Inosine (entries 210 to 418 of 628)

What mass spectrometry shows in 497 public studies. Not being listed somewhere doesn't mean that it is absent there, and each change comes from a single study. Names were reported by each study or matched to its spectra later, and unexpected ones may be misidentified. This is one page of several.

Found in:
- U2OS cells (Homo sapiens) — 1 study
- CAL-120 cells (Homo sapiens) — 1 study
- Hs 578T cells (Homo sapiens) — 1 study
- SUM159PT cells (Homo sapiens) — 1 study
- pulmonary artery smooth muscle cells (Homo sapiens) — 1 study
- MDA-MB-453 cells (Homo sapiens) — 1 study
- lymphoblastoid cells (Homo sapiens) — 1 study
- iPSC-derived cardiomyocytes (Homo sapiens) — 1 study
- lung tumor (Homo sapiens) — 1 study
- T cells (Homo sapiens) — 1 study
- MIA PaCa-2 cells (Homo sapiens) — 1 study
- iPSC-derived microglia (Homo sapiens) — 1 study
- vitreous humor (Homo sapiens) — 1 study
- red blood cells (Homo sapiens with Babesia divergens) — 1 study
- IMR-90 cells (Homo sapiens) — 1 study
- H1299 cells (Homo sapiens) — 1 study
- HEK293T cells (Homo sapiens) — 1 study
- clear cell renal cell carcinoma (Homo sapiens) — 1 study
- kidney (Homo sapiens) — 1 study
- right atrium (Homo sapiens) — 1 study
- cerebral cortex (Homo sapiens) — 1 study
- lymphoblastoid cell lines (Homo sapiens) — 1 study
- 143B cells (Homo sapiens) — 1 study
- 143B cells (Homo sapiens with Saccharomyces cerevisiae) — 1 study
- MDS-L cells (Homo sapiens) — 1 study
- leaf (Lactuca sativa) — 1 study
- pupa (Megachile rotundata) — 1 study
- brain (Mesocricetus auratus) — 1 study
- cecal contents (Mesocricetus auratus) — 1 study
- juvenile (Metacarcinus magister) — 1 study
- gut (Mus musculus) — 1 study
- aorta (Mus musculus) — 1 study
- esophagus (Mus musculus) — 1 study
- urinary bladder (Mus musculus) — 1 study
- hindbrain (Mus musculus) — 1 study
- induced pluripotent stem cells (Mus musculus) — 1 study
- embryonic stem cells (Mus musculus) — 1 study
- feces (Mus musculus with Bacteroides acidifaciens) — 1 study
- feces (Mus musculus with Clostridia) — 1 study
- feces (Mus musculus with Escherichia coli) — 1 study
- NIH-3T3 cells (Mus musculus) — 1 study
- glioblastoma neurospheres (Mus musculus) — 1 study
- RAW264.7 cells (Mus musculus with murine norovirus 1) — 1 study
- cecal contents (Mus musculus with Clostridioides difficile) — 1 study
- tumor interstitial fluid (Mus musculus) — 1 study
- kidney cortex (Mus musculus) — 1 study
- soft tissue sarcoma (Mus musculus) — 1 study
- cecal contents (Mus musculus with Bacteroides thetaiotaomicron with Clostridium sporogenes with Escherichia coli) — 1 study
- cecal contents (Mus musculus with Bacteroides thetaiotaomicron with Clostridium sporogenes with Escherichia coli with Clostridioides difficile) — 1 study
- cecal contents (Mus musculus with Bacteroides thetaiotaomicron with Collinsella aerofaciens with Eubacterium rectale with Parabacteroides distasonis with Edwardsiella tarda) — 1 study
- cecal contents (Mus musculus with Bacteroides thetaiotaomicron with Collinsella aerofaciens with Eubacterium rectale with Parabacteroides distasonis with Edwardsiella tarda with Clostridium sporogenes) — 1 study
- cecal contents (Mus musculus with Bacteroides thetaiotaomicron) — 1 study
- feces (Mus musculus with Bacteroides thetaiotaomicron with Collinsella aerofaciens with Eubacterium rectale with Parabacteroides distasonis with Edwardsiella tarda) — 1 study
- feces (Mus musculus with Bacteroides thetaiotaomicron with Collinsella aerofaciens with Eubacterium rectale with Parabacteroides distasonis with Edwardsiella tarda with Clostridium sporogenes) — 1 study
- feces (Mus musculus with Bacteroides thetaiotaomicron) — 1 study
- blood serum (Mus musculus with Bacteroides thetaiotaomicron with Collinsella aerofaciens with Eubacterium rectale with Parabacteroides distasonis with Edwardsiella tarda with Clostridium sporogenes) — 1 study
- blood serum (Mus musculus with Bacteroides thetaiotaomicron) — 1 study
- blood serum (Mus musculus with Clostridium sporogenes) — 1 study
- urine (Mus musculus with Bacteroides thetaiotaomicron) — 1 study
- urine (Mus musculus with Clostridium sporogenes) — 1 study
- cecal contents (Mus musculus with Anaerostipes sp.) — 1 study
- cecal contents (Mus musculus with Citrobacter portucalensis) — 1 study
- feces (Mus musculus with Anaerostipes sp.) — 1 study
- feces (Mus musculus with Citrobacter portucalensis) — 1 study
- blood serum (Mus musculus with Citrobacter portucalensis) — 1 study
- urine (Mus musculus with Citrobacter portucalensis) — 1 study
- blood plasma (Mus musculus with Plasmodium chabaudi) — 1 study
- podocytes (Mus musculus) — 1 study
- hypothalamus (Mus musculus) — 1 study
- medulla (Mus musculus) — 1 study
- midbrain (Mus musculus) — 1 study
- olfactory bulb (Mus musculus) — 1 study
- pons (Mus musculus) — 1 study
- thalamus (Mus musculus) — 1 study
- basal ganglia (Mus musculus) — 1 study
- peritoneal macrophages (Mus musculus with Homo sapiens) — 1 study
- red blood cells (Mus musculus) — 1 study
- duodenum (Mus musculus) — 1 study
- skeletal muscle (tibialis anterior) (Mus musculus) — 1 study
- skeletal muscle (upper arm) (Mus musculus) — 1 study
- 4T1 cells (Mus musculus) — 1 study
- cecum (Mus musculus with Escherichia coli) — 1 study
- hematopoietic stem and progenitor cells (Mus musculus) — 1 study
- tumor-infiltrating neutrophils (Mus musculus) — 1 study
- cecum (Mus musculus with microbial community) — 1 study
- intestinal epithelial cells (Mus musculus) — 1 study
- Fh1fl/fl cells (Mus musculus) — 1 study
- Fh1-/- cells (Mus musculus) — 1 study
- kidney epithelial cells (Mus musculus) — 1 study
- subcutaneous adipose tissue (Mus musculus) — 1 study
- mesenchymal stem cells (Mus musculus) — 1 study
- spleen B cells (Mus musculus) — 1 study
- hypothalamus neurons (Mus musculus) — 1 study
- tumor-associated myeloid cells (Mus musculus) — 1 study
- blood CD8+ T cells (Mus musculus) — 1 study
- cecal contents (Mus musculus with Eggerthella lenta) — 1 study
- large intestine contents (Mus musculus) — 1 study
- large intestine contents (Mus musculus with Eggerthella lenta) — 1 study
- small intestine contents (Mus musculus with Eggerthella lenta) — 1 study
- choroid plexus (Mus musculus) — 1 study
- liver macrophages (Mus musculus) — 1 study
- dorsal root ganglion (Mus musculus) — 1 study
- cultured kidney cells (Mus musculus) — 1 study
- HY19636 cells (Mus musculus) — 1 study
- MEL cells (Mus musculus) — 1 study
- small intestine (Mus musculus) — 1 study
- embryonic liver (Mus musculus) — 1 study
- embryonic cerebrospinal fluid (Mus musculus) — 1 study
- colon mucosa (Mus musculus) — 1 study
- extraocular muscle (Mus musculus) — 1 study
- CAR-T cells (Mus musculus) — 1 study
- CD8 CAR-T cells (Mus musculus) — 1 study
- microglia (Mus musculus) — 1 study
- stomach contents (Mus musculus) — 1 study
- proximal small intestine contents (Mus musculus) — 1 study
- mid small intestine contents (Mus musculus) — 1 study
- distal small intestine contents (Mus musculus) — 1 study
- amygdala (Mus musculus) — 1 study
- bronchoalveolar lavage fluid (Mus musculus) — 1 study
- bone marrow-derived macrophages (Mus musculus with Escherichia coli) — 1 study
- Pfa1 cells (Mus musculus) — 1 study
- extensor digitorum longus muscle (Mus musculus) — 1 study
- soleus muscle (Mus musculus) — 1 study
- MPNST cell lines (Mus musculus) — 1 study
- CD4+ T cells (Mus musculus) — 1 study
- astrocytes (Mus musculus) — 1 study
- small cell lung cancer cells (Mus musculus) — 1 study
- T cells (Mus musculus) — 1 study
- edible part (Musa acuminata) — 1 study
- skeletal muscle (Oryctolagus cuniculus) — 1 study
- flag leaf (Oryza sativa) — 1 study
- leaf (Oryza sativa) — 1 study
- rumen fluid (Ovis aries) — 1 study
- cultured cells (Phaeodactylum tricornutum) — 1 study
- edible part (Phaseolus vulgaris) — 1 study
- fruit (Phoenix dactylifera) — 1 study
- cultured cells (Porphyromonas gingivalis) — 1 study
- cultured cells (Prochlorococcus marinus) — 1 study
- cultured cells (Prochlorococcus marinus with Prochlorococcus phage P-SSP7) — 1 study
- duodenum (Rattus norvegicus) — 1 study
- ileum (Rattus norvegicus) — 1 study
- amniotic fluid (Rattus norvegicus) — 1 study
- retina (Rattus norvegicus) — 1 study
- renal medulla (Rattus norvegicus) — 1 study
- blood serum (Rattus norvegicus) — 1 study
- esophageal epithelium (Rattus norvegicus) — 1 study
- cortex (Rattus norvegicus) — 1 study
- gastrocnemius muscle (Rattus norvegicus) — 1 study
- skeletal muscle (vastus lateralis) (Rattus norvegicus) — 1 study
- kidney (Rattus norvegicus) — 1 study
- adrenal gland (Rattus norvegicus) — 1 study
- colon (Rattus norvegicus) — 1 study
- spleen (Rattus norvegicus) — 1 study
- ovary (Rattus norvegicus) — 1 study
- lung (Rattus norvegicus) — 1 study
- small intestine (Rattus norvegicus) — 1 study
- brown adipose tissue (Rattus norvegicus) — 1 study
- white adipose tissue (Rattus norvegicus) — 1 study
- vena cava (Rattus norvegicus) — 1 study
- cerebrospinal fluid (Rattus norvegicus) — 1 study
- INS-1 832/13 cells (Rattus norvegicus) — 1 study
- cultured cells (Sinorhizobium meliloti) — 1 study
- leaf (Sisymbrium officinale) — 1 study
- edible part (Solanum lycopersicum) — 1 study
- cultured cells (Streptococcus gordonii) — 1 study
- cultured cells (Streptococcus oralis) — 1 study
- feces (Sus scrofa) — 1 study
- feces (Sus scrofa with Escherichia coli) — 1 study
- liver (Sus scrofa) — 1 study
- blood plasma (Tamiasciurus hudsonicus) — 1 study
- cultured cells (Toxoplasma gondii) — 1 study
- tachyzoites (Toxoplasma gondii) — 1 study
- bradyzoite tissue cysts (Toxoplasma gondii) — 1 study
- flag leaf (Triticum aestivum) — 1 study
- tadpole (Xenopus tropicalis) — 1 study
- tail (Xenopus tropicalis) — 1 study
- whole tadpole (Xenopus tropicalis) — 1 study
- endosperm (Zea mays) — 1 study
- gut (microbial community with Mus musculus) — 1 study
- small intestine contents (microbial community with Mus musculus) — 1 study
- cecal contents (microbial community with Mus musculus) — 1 study
- stromatolite mat (microbial community) — 1 study
- feces (microbial community with Canis lupus familiaris) — 1 study
- seawater (microbial community) — 1 study
- sea ice (microbial community) — 1 study
- lake water column (microbial community) — 1 study
- oceanic water column (microbial community) — 1 study

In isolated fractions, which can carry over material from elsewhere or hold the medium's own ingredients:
- cultured cells, culture medium (Escherichia coli) — 2 studies
- culture medium (Homo sapiens) — 2 studies
- skeletal muscle, mitochondrial matrix (Mus musculus) — 2 studies
- skeletal muscle, extramitochondrial buffer (Mus musculus) — 2 studies
- culture medium (Mus musculus) — 2 studies
- cultured cells, culture medium (Acutalibacter muris) — 1 study
- cultured cells, culture medium (Akkermansia muciniphila) — 1 study
- egg, polar extract (Apis mellifera) — 1 study
- cultured cells, culture medium (Bacteroides caecimuris) — 1 study
- cultured cells, culture medium (Eggerthella lenta) — 1 study
- HT-29 cells, culture medium (Homo sapiens) — 1 study
- Caco-2 cells, culture medium (Homo sapiens) — 1 study
- cardiac fibroblasts, culture medium (Homo sapiens) — 1 study
- BT-474 cells, culture medium (Homo sapiens) — 1 study
- erythrocyte culture medium, culture medium (Homo sapiens) — 1 study
- erythrocyte culture medium, culture medium (Homo sapiens with Babesia divergens) — 1 study
- cultured cells, culture medium (Muribaculum intestinale) — 1 study
- skeletal muscle, mitochondria (Mus musculus) — 1 study
- heart interstitial fluid, interstitial fluid (Mus musculus) — 1 study
- kidney interstitial fluid, interstitial fluid (Mus musculus) — 1 study
- liver interstitial fluid, interstitial fluid (Mus musculus) — 1 study
- lung interstitial fluid, interstitial fluid (Mus musculus) — 1 study